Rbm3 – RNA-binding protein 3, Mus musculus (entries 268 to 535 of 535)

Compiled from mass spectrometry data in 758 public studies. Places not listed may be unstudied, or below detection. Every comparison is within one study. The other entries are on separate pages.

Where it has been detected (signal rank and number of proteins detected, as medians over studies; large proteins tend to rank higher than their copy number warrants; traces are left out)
- adipose tissue | no. 2200 of 6500 (1 study)
- hippocampal graft (Homo sapiens with Mus musculus) | no. 2500 of 7600 (1 study)
- LLC cells | no. 2100 of 5500 (1 study)
- kidney abscess (Mus musculus with Staphylococcus aureus) | no. 1300 of 2100 (1 study)
- muscle | no. 1700 of 3500 (1 study)
- liver | no. 2100 of 5200 (63 studies, middle half 1400 to 2600)
- pancreatic beta cells | no. 1500 of 2700 (2 studies, 280 to 2800)
- cultured hippocampal neurons | no. 2000 of 4400 (1 study)
- heart left ventricle | no. 1900 of 4200 (3 studies, 480 to 3400)
- quadriceps muscle | no. 2100 of 4700 (2 studies, 1600 to 2500)
- CT26 cells | no. 1400 of 2100 (1 study)
- glomerular endothelial cells | no. 2000 of 4000 (1 study)
- right atrium | no. 2300 of 5500 (2 studies, 2000 to 2600)
- oocytes | no. 2200 of 4800 (2 studies, 1700 to 2700)
- sperm | no. 1900 of 3800 (2 studies, 1600 to 2300)
- Th2 cells | no. 2700 of 7200 (2 studies, 360 to 5000)
- embryo head | no. 2700 of 7400 (1 study)
- Purkinje cells | no. 1600 of 2600 (1 study)
- midbrain | no. 2300 of 5100 (1 study)
- mesangial cells | no. 1900 of 3500 (1 study)
- left atrium | no. 2400 of 5300 (2 studies, 2000 to 2800)
- kidney tubules | no. 2600 of 6100 (2 studies, 2300 to 2900)
- diaphragm | no. 2600 of 6100 (1 study)
- round spermatids | no. 2600 of 6100 (2 studies, 2000 to 3300)
- frontal cortex | no. 2500 of 5400 (2 studies, 1700 to 3400)
- olfactory bulb | no. 2400 of 4800 (2 studies, 1600 to 3200)
- lung adenocarcinoma cells | no. 2700 of 5500 (1 study)
- corpus callosum | no. 2600 of 5100 (2 studies, 2100 to 3200)
- N9 microglia | no. 3000 of 6300 (1 study)
- mixed forebrain culture | no. 2200 of 3300 (1 study)
- striatum | no. 2800 of 5400 (8 studies, middle half 1900 to 3400)
- peritoneal mast cells | no. 2600 of 4700 (1 study)
- spinal cord stem cell cultures | no. 2700 of 4900 (1 study)
- lung fibroblasts | no. 3300 of 7100 (1 study)
- nucleus accumbens | no. 3000 of 5400 (1 study)
- colon epithelium (Mus musculus with Citrobacter rodentium) | no. 3300 of 6300 (1 study)
- liver endothelial cells | no. 2800 of 4100 (1 study)
- gastric epithelial cells | no. 2900 of 4400 (1 study)
- prefrontal cortex | no. 3400 of 5700 (2 studies, 3100 to 3700)
- B16-F10 cells | no. 3900 of 7400 (1 study)
- MII oocytes | no. 3300 of 5200 (2 studies, 3200 to 3400)
- colon epithelial cells | no. 3200 of 4700 (5 studies, 180 to 4700)
- forebrain excitatory neurons | no. 3200 of 4700 (1 study)
- cardiomyocytes | no. 3600 of 5500 (3 studies, 920 to 3700)
- mammary xenograft tumor (Homo sapiens with Mus musculus) | no. 4900 of 8100 (1 study)
- forebrain | no. 5100 of 7600 (1 study)

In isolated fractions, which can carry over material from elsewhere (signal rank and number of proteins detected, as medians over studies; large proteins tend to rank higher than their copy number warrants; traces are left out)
- iKras PDAC cells, RNA-bound proteins (OOPS interface) | no. 24 of 2200 (1 study)
- GT1-7 cells, mitochondria | no. 46 of 3400 (1 study)
- GT1-7 cells, light organelle pellet | no. 47 of 3500 (1 study)
- iKras PDAC cells, OOPS organic phase | no. 50 of 2600 (1 study)
- MIN6 cells, culture medium | no. 38 of 1100 (1 study)
- J774 macrophages, light membranes | no. 77 of 3100 (1 study)
- bone marrow-derived macrophages, phagosomes | no. 76 of 2100 (1 study)
- bone marrow, cytoplasm | no. 150 of 7300 (1 study)
- kidney, nuclear extract | no. 160 of 7200 (1 study)
- C2C12 cells, nucleus | no. 160 of 5800 (1 study)
- embryonic stem cells, nucleus | no. 170 of 5400 (2 studies, 67 to 270)
- dental epithelium, nucleus | no. 110 of 2000 (1 study)
- bone marrow, membranes | no. 250 of 8500 (1 study)
- bone marrow neutrophils, neutrophil extracellular traps | no. 190 of 4600 (1 study)
- cytotoxic T cells, culture medium | no. 98 of 1000 (1 study)
- cancer-associated fibroblasts, culture medium | no. 190 of 3400 (1 study)
- brain, nucleus | no. 190 of 3100 (1 study)
- stem cells, chromatin | no. 230 of 4300 (1 study)
- lung, nuclear extract | no. 320 of 7400 (1 study)
- Engelbreth-Holm-Swarm sarcoma, extracellular matrix | no. 160 of 1600 (1 study)
- embryonic fibroblasts, culture medium | no. 180 of 2200 (2 studies, 120 to 240)
- embryonic stem cells, nuclear extract | no. 230 of 3200 (2 studies, 110 to 350)
- cortical neuron soma, soma | no. 340 of 5800 (1 study)
- frontal cortex, synaptosomes | no. 250 of 3000 (1 study)
- B16-F10 cells, protein aggregates | no. 170 of 1400 (1 study)
- hepatocytes, culture medium | no. 180 of 1400 (1 study)
- hepatic stellate cells, cytosol | no. 280 of 3100 (1 study)
- bone marrow neutrophils, neutrophil extracellular traps (Mus musculus with SFTS virus) | no. 330 of 4200 (1 study)
- RAW264.7 cells, exosomes | no. 140 of 790 (1 study)
- RAW264.7 cells, extracellular vesicles | no. 160 of 930 (1 study)
- brain endothelial cells, culture medium | no. 230 of 2000 (1 study)
- K7M2 cells, extracellular vesicles | no. 140 of 700 (1 study)
- C2C12 cells, cytoplasm | no. 460 of 6900 (1 study)
- Neuro-2a cells, soluble fraction | no. 200 of 1300 (1 study)
- hepatic stellate cells, membranes | no. 350 of 3900 (1 study)
- tail tendon, soluble fraction | no. 290 of 2600 (1 study)
- bone marrow-derived macrophages, culture medium | no. 210 of 1200 (1 study)
- pluripotent stem cells, chromatin | no. 440 of 5600 (1 study)
- Neuro-2a cells, insoluble fraction | no. 170 of 800 (1 study)
- pancreatic cancer cells, culture medium | no. 380 of 2800 (1 study)
- B16-F10 cells, extracellular vesicles | no. 270 of 1300 (1 study)
- cortical cultures, culture medium (Mus musculus with Human alphaherpesvirus 1) | no. 400 of 2600 (1 study)
- RAW264.7 cells, phagosomes | no. 420 of 2800 (1 study)
- induced regulatory T cells, cell surface | no. 400 of 2400 (1 study)
- small intestinal epithelial cells, membranes | no. 660 of 6400 (1 study)
- small intestinal epithelial cells, cytosol | no. 610 of 4900 (1 study)
- astrocytes, culture medium | no. 560 of 3400 (1 study)
- liver, nucleus | no. 510 of 2800 (1 study)
- fibroblasts, culture medium | no. 450 of 1900 (2 studies, 260 to 640)
- embryonic stem cells, chromatin | no. 620 of 3400 (6 studies, 87 to 860)
- liver, nuclear extract | no. 860 of 6500 (1 study)
- retina outer nuclear layer, outer nuclear layer | no. 620 of 3200 (1 study)
- cortical cultures, culture medium | no. 570 of 2500 (1 study)
- embryonic fibroblasts, membranes | no. 720 of 3700 (1 study)
- brown adipocytes, mitochondria | no. 690 of 3200 (1 study)
- embryonic fibroblasts, chromatin gradient fraction 4 | no. 560 of 1900 (1 study)
- 9091 pancreatic cancer cells, culture medium | no. 690 of 2700 (1 study)
- 8661 pancreatic cancer cells, culture medium | no. 680 of 2600 (1 study)
- early differentiated embryonic stem cells, chromatin | no. 870 of 4200 (1 study)
- brain microvessels, microvascular fragments | no. 1400 of 9100 (1 study)
- embryonic stem cells, cytosol | no. 840 of 3300 (1 study)
- cortical neuron neurites, neurites | no. 1100 of 4500 (1 study)
- epiblast stem cells, chromatin | no. 1100 of 4000 (1 study)
- gonadal white adipocytes, culture medium | no. 1800 of 6900 (1 study)

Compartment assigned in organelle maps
- nucleus, non-chromatin | E14TG2a cells
- nucleus | liver

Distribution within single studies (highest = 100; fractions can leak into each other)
- spleen 100, cerebellum 85, skeletal muscle 80, kidney 47, down to liver 32
- thymus 100, spleen 37, lung 22, kidney 5
- blastocyst 100, morula 70, 8-cell embryo 38, 4-cell embryo 18, down to late 1-cell embryo 11
- brain nucleus 100, liver nucleus 36, brain pericentric heterochromatin 2, liver pericentric heterochromatin 2
- skeletal muscle 100, muscle-tendon junction 66, tendon 39
- bone marrow 100, skeletal muscle 90, gonadal adipose tissue 78, large intestine 74, down to stomach 39
- paw skin 100, dorsal root ganglion 45, sciatic nerve 25, dorsal spinal cord 23
- fractions of neural stem cells: cytosol 100, nucleus 52, whole 42
- cerebellum 100, olfactory bulb 42, striatum 39, septum 38, down to frontal cortex 31
- fractions of 4T1 cells: blebbisomes 100, small extracellular vesicles 88, large extracellular vesicles 40, 2800 g pellet 7

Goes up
- mouse oocytes and preimplantation embryos | 8-cell embryo vs 4-cell embryo | 2x (n=3)
- B cells purified from lymph nodes of adult C57BL/6 mice | anti-IgM (40 h) vs naive | 1.5x (n=3)
- blastocysts from C57BL/6J female x PWK/PhJ male mice, cultured in vitro from 8-cell embryos vs full-grown oocytes of C57BL/6J female mice | blastocyst vs full-grown oocyte | quantified only in Blastocyst (n=2)
- sorted CD45-intermediate B220-intermediate IgM-negative pro- and pre-B cell precursors from bone marrow of mice | leukemia with heterozygous mutant IL7R vs control pro/pre-B cells | 2.1x (n=3)
- brainstem of 10-day-old mice | Pex2 knockout vs control | 1.7x (n=5)
- conditioned serum-free medium of differentiated C2C12 myotubes | insulin (10 nM, 6 h) vs untreated | 2.2x (n=5)
- cerebral cortex of 10-day-old mice | Pex2 knockout vs control | 1.6x (n=5)
- cochleae of male BALB/c mice vs cochleae of adult male BALB/c mice | neonatal vs normal-hearing adult | 4.1x (n=3)
- corpus callosum of mice | lysolecithin lesion at 7 dpi vs no injection | 1.8x (n=4)
- epiblast-like cells differentiated for 48 h from mouse J1 embryonic stem cells vs naive mouse J1 embryonic stem cells cultured in 2i/LIF | epiblast-like cells (48 h differentiation) vs naive embryonic stem cells, both wild type | 1.6x (n=3)
- epididymal visceral white adipose tissue of mice | 8 weeks high-fat diet vs 8 weeks regular chow | 2x (n=5)
- epididymal visceral white adipose tissue of mice | 4 weeks high-fat diet then 4 weeks chow vs 8 weeks regular chow | 1.7x (n=5)
- mouse embryonic stem cell-derived gastruloids | 48 h vs 0 h | 2.2x (n=3)
- mouse embryonic stem cell-derived gastruloids | 72 h vs 0 h | 2.6x (n=3)
- mouse embryonic stem cell-derived gastruloids | 96 h vs 0 h | 4.2x (n=3)
- mouse embryonic stem cell-derived gastruloids | 120 h vs 0 h | 3.9x (n=3)
- hearts of 26-day-old Bud23 fl/fl mice | Bud23 knockout (Mck-Cre) vs Cre-negative littermate control | 2.8x (n=3)
- ultrapure mitochondria isolated from hearts of 17-week-old mice | Ssbp1 knockout vs control | 1.5x (n=5)
- heart tissue of mice | heterozygous Chchd10 mutant knock-in vs wild type | 1.7x (n=4)
- heart of young mice | cardiac-specific Cox10 knockout vs wild type | 1.3x (n=5)
- hearts of mice | AAV wild-type Rbm20 vs PBS, in wild-type mice | 1.6x (n=4)
- NP-40 soluble fraction of left ventricles of 14-17 week old mice | Rbm20 P635L knock-in vs wild type | 1.6x (n=6)
- hippocampus of adult mice | type 2 diabetes (DMSO vehicle) vs healthy control | 2.9x (n=4)
- intestinal epithelial cells isolated from the colon of mice | wild-type Citrobacter rodentium infection vs uninfected | 2.3x (n=2)
- kidney of adult mice | unilateral ureteral obstruction vs sham operation | 7.2x (n=5)
- kidney of adult male C57BL/6 mice | sepsis-associated acute kidney injury vs sepsis without kidney injury, both 24 h after LPS | 1.8x (n=6)
- kidney of mice with hepatocyte-specific Uox deletion and control mice | liver-specific Uox knockout vs control | 1.6x (n=6)
- Slc33a1 knockout KPK mouse lung cancer cells | Slc33a1 knockout with empty vector vs Slc33a1 cDNA add-back | 1.3x (n=3)
- liver of C57BL/6N-background mice | Apc/Smad4 intestinal cancer cachexia vs wild-type littermates, females | 3.4x (n=2)
- liver of C57BL/6N-background mice | Apc/Smad4 intestinal cancer cachexia vs wild-type littermates, males | 3.2x (n=2)
- liver of BALB/c nude mice | SEKI melanoma xenograft cachexia vs tumour-free controls, females | 3.3x (n=2)
- liver of BALB/c nude mice | SEKI melanoma xenograft cachexia vs tumour-free controls, males | 3.5x (n=2)
- liver of male C57BL/6 mice | CCl4 vs olive oil control | 2x (n=3)
- liver of LAP-tTA/tetO-MYC mice | MYC-driven hepatocellular carcinoma (MYC on) vs normal liver (MYC off) | 13x (n=9)
- livers of adult female mice after 24 h fasting | hepatocyte Tsc1 knockout with RagA GTP vs wild type | 2.4x (n=4)
- liver of mice | liver-specific Lonp1 knockout vs wild type | 3.3x (n=3)
- cytoplasmic fraction of livers from 3-month-old C57BL/6 mice | hepatocyte-specific Atg7 knockout vs control | 2.4x
- liver of adult male CD2F1 mice | C26 tumour-bearing cachexia vs PBS control, both vehicle-treated | 2.3x (n=4)
- liver of mice | partial hepatectomy vs control | 1.6x (n=7)
- lung of adult male C57BL/6 mice | LPS vs saline control | 1.7x (n=3)
- lung of adult male C57BL/6 mice | LPS plus insulin vs saline control | 1.9x (n=3)
- lung tissue of mice | bleomycin vs saline, in Vcan heterozygous mice | 1.7x (n=3)
- lung of adult C57BL/6J mice | bleomycin (21 days) vs PBS, in wild type | 1.3x (n=3)
- quiescent primary lung fibroblasts from mice, grown to confluence in culture | 32 °C vs 37 °C, both in 350 mOsm/l medium | 3.6x (n=2)
- cultured primary mouse mast cells | IL-4 vs untreated | 2x (n=4)
- cultured primary mouse mast cells | IgE and IL-4 vs untreated | 1.7x (n=4)
- cultured primary mouse mast cells | IgE and IL-33 vs untreated | 1.6x (n=4)
- cultured primary mouse mast cells | IL-4 and IL-33 vs untreated | 2.3x (n=4)
- cultured primary mouse mast cells | IgE, IL-4 and IL-33 vs untreated | 2.1x (n=4)
- SILAC heavy-labelled mouse MIN6 insulinoma cells | obese-mouse adipocyte EVs (ultracentrifugation) vs vehicle | 1.5x (n=4)
- mouse oocytes and preimplantation embryos | morula vs 8-cell embryo | 1.8x (n=3)
- NIH3T3 mouse fibroblast stable clones expressing human Erk1 | Erk1 R84S vs wild-type Erk1, day 3 | 1.9x (n=3)
- right ventricle of mice | Pkp2 conditional knockout vs control | 1.3x (n=5)
- right ventricle of adult mice | chronic hypoxia vs standard chow diet (normoxia) | 2.1x (n=4)
- right ventricle of adult mice | chronic hypoxia added to high-fat diet and L-NAME vs high-fat diet and L-NAME alone | 1.7x (n=5)
- sorted male germ cells from mouse testis | round spermatids vs late diplotene spermatocytes | 6.4x (n=3)
- sciatic nerve of 4-week-old male mice | spared nerve injury vs sham surgery, 14 days after | 1.7x (n=6)
- sorted male germ cells from mouse testis | early pachytene vs zygotene spermatocytes | 1.5x (n=3)
- superior mesenteric artery of 14-week-old mice | smooth muscle-specific LRP1 knockout vs wild type | 2.5x (n=4)
- testis of six-week-old male C57 mice | NHWD870 (4 mg/kg, 3 weeks) vs untreated | 1.7x (n=3)

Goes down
- conditioned medium of lethally irradiated mouse 3T3-J2 fibroblast feeder cells | low-quality vs standard-quality feeder layer, medium at 6 h | 3.6x (n=3)
- splenic CD23+ B cells from mice, purified and stimulated in vitro | TLR9 ligand added vs none, in wild-type B cells stimulated with anti-IgM and anti-CD40 | 2.1x (n=4)
- splenic CD23+ B cells from mice, purified and stimulated in vitro | TLR9 ligand added vs none, in Rock1 knockout B cells stimulated with anti-IgM and anti-CD40 | 1.6x (n=4)
- bone marrow-derived macrophages from C57BL/6 mice differentiated in culture with M-CSF | PGN4.9 nanoadjuvant vs no nanoadjuvant, in IL-4-polarised macrophages | 1.7x (n=3)
- brain of C57BL/6J mice | 4 weeks vs 1 week of age | 2.7x (n=9)
- crude synaptic vesicle fraction from brains of mice | 3 months vs 1 month old, wild type | 2.4x (n=3)
- primary CD4+ T cells from mice transduced with an empty vector | CD3/CD28 activation for 48 h vs non-stimulated, empty vector | 1.6x (n=4)
- EpCAM+ colonic epithelial cells sorted from distal colon of C57BL/6 mice | CRM12 C. rodentium-attached cells (6 dpi) vs uninfected | 1.3x (n=3)
- EpCAM+ colonic epithelial cells sorted from distal colon of C57BL/6 mice | C. rodentium-attached vs non-attached cells, wild-type infection at 6 dpi | 1.5x (n=3)
- EpCAM+ colonic epithelial cells sorted from distal colon of C57BL/6 mice | C. rodentium-attached vs non-attached cells, CRM12 infection at 6 dpi | 1.8x (n=3)
- mouse embryonic fibroblasts and early iPSC colonies during reprogramming with Yamanaka factors | CYLD-deficient vs wild-type, day 3 of reprogramming | 1.7x (n=3)
- mouse embryonic fibroblasts and early iPSC colonies during reprogramming with Yamanaka factors | CYLD-deficient vs wild-type, day 4 of reprogramming | 2x (n=3)
- female 1.8 XX mouse embryonic stem cells | XO vs XX wild type | 1.6x (n=6)
- chromatin purified by SPACE from 46C mouse embryonic stem cells | 2i + LIF medium vs serum + LIF medium | 1.6x (n=2)
- cranial motor neurons induced from mouse embryonic stem cells | cyclopiazonic acid (36 h) vs untreated | 1.6x (n=2)
- hippocampus of 10-week-old male mice | CMTR1 conditional knockout (Emx1-Cre) vs wild type | 1.4x (n=4)
- mini-gut organoids grown from mouse Lgr5+ intestinal stem cells in Matrigel | differentiated enterocyte-like state (Wnt inhibition with IWP-2) vs crypt-like state (Wnt stimulation with CHIR99021) | 2.1x (n=3)
- mini-gut organoids grown in Matrigel from mouse Lgr5+ intestinal stem cells | differentiated (Wnt inhibition, IWP-2) vs crypt-like (Wnt stimulation, CHIR99021) | 2.2x (n=3)
- kidney of C57BL/6J mice | 4 weeks vs 1 week of age | 4.1x (n=10)
- mouse oocytes and preimplantation embryos | late 1-cell embryo vs MII oocyte | 1.6x (n=3)
- whole lenses of postnatal day 30 C57BL/6J mice vs whole lenses of postnatal day 1 C57BL/6J mice | postnatal day 30 vs postnatal day 1, wild type | 1.4x (n=3)
- liver of male C57BL/6 mice | NPLC0393 vs no NPLC0393, both with CCl4 | 2.2x (n=3)
- liver of C57BL/6J mice | 4 weeks vs 1 week of age | 3.6x (n=10)
- mouse NIH/3T3 fibroblasts | cycloheximide vs control | 1.5x (n=4)
- oocytes isolated from mouse ovaries | postnatal day 15 vs day 10 | 3.2x (n=6)
- islets of Langerhans from young adult mice | beta-cell Atg7 knockout vs littermate control | 1.4x (n=3)
- primary hepatocytes isolated from liver of adult male C57BL/6NTac mice and 2D-cultured vs liver of adult male C57BL/6NTac mice | 24 h 2D culture of primary hepatocytes vs whole liver | 2.4x (n=8)
- serum-free conditioned medium of mouse RAW264.7 macrophage cells | DMXAA (4 h) vs DMSO | 1.6x (n=3)
- phagosomes isolated from RAW264.7 mouse macrophages | IFN-γ activation vs resting | 2.2x (n=3)
- sorted male germ cells from mouse testis | zygotene vs leptotene spermatocytes | 5.3x (n=3)
- sorted male germ cells from mouse testis | early diplotene vs late pachytene spermatocytes | 2.1x (n=3)
- spleen of C57BL/6J mice | 4 weeks vs 1 week of age | 2.1x (n=10)

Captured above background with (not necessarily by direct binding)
- RNA-bound peptides from brain cells of 12-week-old wild-type and R6/2 Huntington's disease model mice | UV cross-linked vs non-cross-linked, wild type | quantified only in WT UV (n=5)
- RNA-bound peptides from brain cells of 12-week-old wild-type and R6/2 Huntington's disease model mice | UV cross-linked vs non-cross-linked, R6/2 model | quantified only in HD UV (n=5)
- biotin-phenol proximity-labeled streptavidin pull-downs from AAV-infected primary mouse cortical neurons | APEX2-CDK3 proximity labeling vs control AAV | 3.6x (n=3)
- streptavidin pull-downs of nuclear lysates from mouse embryonic stem cells expressing BASU-tagged constructs | CBX7-TAF3 dual reader-BASU pull-down vs nuclear BASU alone | 2.6x (n=4)
- anti-FLAG pull-downs from crosslinked chromatin of mouse embryonic stem cells | wild-type Morc3-3xFLAG rescue pull-down vs untagged control pull-down | quantified only in Morc3 wt rescue (n=3)
- anti-FLAG pull-downs from nuclear lysates of mouse embryonic stem cells | Smarca5-FLAG pull-down vs untagged wild-type control pull-down | 4.9x (n=3)
- EU-RNA click-chemistry pull-downs from mouse embryonic stem cells | EU-labelled vs no-EU control, 0 h of NANOG degradation | 100x (n=3)
- EU-RNA click-chemistry pull-downs from mouse embryonic stem cells | EU-labelled vs no-EU control, 2 h of NANOG degradation | 72x (n=3)
- EU-RNA click-chemistry pull-downs from mouse embryonic stem cells | EU-labelled vs no-EU control, 6 h of NANOG degradation | 51x (n=3)
- anti-HDAC6 pull-downs from mouse fibroblast cells | HDAC6 pull-down in wild-type vs HDAC6 knockout cells, both treated with MG132 | 8.1x (n=3)
- oligo-dT pull-downs of mRNA-bound proteins from mouse mIMCD-3 cells | UV-crosslinked vs non-crosslinked oligo-dT pull-down, normoxia | 2.4x (n=4)
- co-immunoprecipitations from mouse N2A cells expressing HA-tagged human SFPQ variants or empty vector | wild-type SFPQ pull-down vs empty vector | 7x (n=4)
- co-immunoprecipitations from mouse N2A cells expressing HA-tagged human SFPQ variants or empty vector | altSFPQ pull-down vs empty vector | 5.1x (n=4)
- co-immunoprecipitations from mouse N2A cells expressing HA-tagged human SFPQ variants or empty vector | NLS-truncated SFPQ pull-down vs empty vector | 4x (n=4)
- streptavidin pull-downs of APEX2-biotinylated proteins from the substantia nigra pars compacta of adult mice with Anxa1-Cre-targeted dopamine neurons | Anxa1-Cre APEX2 pull-down vs Cre-negative control, Lrrk2 G2019S vehicle | 5.6x (n=3)

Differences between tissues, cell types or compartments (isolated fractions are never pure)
- Mus musculus brain | pericentric heterochromatin vs whole nuclei, brain | 47x lower (n=3)
- Mus musculus | brain capillary fraction vs whole brain lysate | 5.3x lower (n=4)
- Mus musculus synaptic membranes | cerebellum vs hippocampus, males | 4x higher (n=4)
- Mus musculus | cerebellum vs frontal cortex | 2.5x higher (n=8)
- Mus musculus | GFP-positive interneurons vs GFP-negative cells, both sham | 3.5x higher (n=6)
- Mus musculus | dentate gyrus granule cells vs CA pyramidal cells | 2.4x higher (n=2)
- Mus musculus | dorsal spinal cord vs dorsal root ganglia | 1.9x lower (n=6)
- Mus musculus | heart vs skeletal muscle | 2.1x lower (n=4)
- Mus musculus nuclear extract | kidney vs liver, ZT4 | 5.7x higher (n=3)
- Mus musculus nuclear extract | kidney vs liver, ZT7 | 3.6x higher (n=3)
- Mus musculus | Lgr5-high cells vs Lgr5-low cells | 1.7x higher (n=12)
- Mus musculus liver | pericentric heterochromatin vs whole nuclei, liver | 16x lower (n=3)
- Mus musculus | liver vs brain | 1.6x lower (n=2)
- Mus musculus | lung vs kidney | 4.1x higher (n=3)
- Mus musculus nuclear extract | lung vs liver, ZT7 | 2.2x higher (n=3)
- Mus musculus nuclear extract | lung vs liver, ZT10 | 4.5x higher (n=3)
- mouse neural stem cells | nucleus vs cytosol | 1.9x lower (n=4)
- Mus musculus | sorted mast cells vs total peritoneal exudate cells | 2.5x lower (n=6)
- Mus musculus | outer nuclear layer vs photoreceptor segments, in control mice | 2.7x higher (n=6)
- Mus musculus T-cell blasts | TIS vs parental cell lysate | quantified only in CD4 T cells (n=3)
- Mus musculus T-cell blasts | exosomes vs parental cell lysate | 24x lower (n=3)
- Mus musculus | telencephalon vs cerebellum | 2x lower (n=4)
- soleus muscle of mice, dissected into parts | tendon vs central muscle | 2.3x lower (n=4)
- Mus musculus | thymus vs spleen | 2.3x higher (n=3)

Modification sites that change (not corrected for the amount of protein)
- S133 phosphorylation (O89086): 3T3-L1 adipocytes differentiated in culture from fibroblasts | insulin stimulation vs no insulin, both untreated | 1.9x higher (n=4)
- S133 phosphorylation (O89086): mouse 3T3-L1 adipocytes differentiated in culture | insulin (100 nM, 10 min) vs no insulin, in MPQ-treated cells | 1.6x higher (n=4)
- S133 phosphorylation (O89086): mouse 3T3-L1 adipocytes differentiated in culture | TNF vs untreated, both insulin-stimulated | 1.6x higher (n=4)
- S133 phosphorylation (O89086): mouse Ba/F3 pro-B cells expressing JAK2 | EPO vs untreated, wild-type JAK2 | 8.4x lower (n=4)
- S133 phosphorylation (O89086): ULK1/ULK2 double knockout mouse embryonic fibroblasts | HBSS starvation (1 h) vs fed DMEM, in ULK1-re-expressing cells | 1.6x lower (n=5)
- S133 phosphorylation (O89086): mouse embryonic stem cells (E14TG2a) differentiated towards epiblast-like cells | 24 h of epiblast-like cell induction vs untreated | 5.2x higher (n=4)
- S133 phosphorylation (O89086): mouse embryonic stem cells (E14TG2a) differentiated towards epiblast-like cells | 72 h of epiblast-like cell induction vs untreated | 5.2x higher (n=4)
- S133 phosphorylation (O89086): mouse NMuMG mammary epithelial cells stably expressing the indicated construct | Fgfr2 lacking exon 18 vs full-length Fgfr2 | 1.5x higher (n=4)
- S135 phosphorylation (O89086): Erk1-knockout, Erk2-null mouse embryonic stem cells expressing analogue-sensitive Erk2 Q103A and inducible cRAF-ErT2 | 4OHT induction of cRAF-ErT2 (2 h) vs non-induced, both with DMSO | 2.1x higher (n=3)
- S135 phosphorylation (O89086): Erk1-knockout, Erk2-null mouse embryonic stem cells expressing analogue-sensitive Erk2 Q103A and inducible cRAF-ErT2 | 1-NM-PP1 vs DMSO pretreatment, both with 4OHT induction | 2.8x lower (n=3)
- S143 phosphorylation (O89086): mouse 3T3-L1 adipocytes differentiated in culture | TNF vs untreated, both insulin-stimulated | 2.3x higher (n=4)
- S143 phosphorylation (O89086): mouse Ba/F3 pro-B cells expressing JAK2 | JAK2 V617F vs wild-type JAK2, both untreated | 2.4x lower (n=4)
- S143 phosphorylation (O89086): ULK1/ULK2 double knockout mouse embryonic fibroblasts | HBSS starvation (1 h) vs fed DMEM, in ULK1-re-expressing cells | 1.7x lower (n=5)
- S143 phosphorylation (O89086): mouse NMuMG mammary epithelial cells stably expressing the indicated construct | Fgfr2 lacking exon 18 vs full-length Fgfr2 | 1.6x lower (n=4)
- S71 phosphorylation (O89086): cultured hippocampal neurons from mouse embryos (DIV21) | high KCl (56 mM, 5 min) vs low KCl (5.6 mM, 5 min) | 2.2x higher (n=4)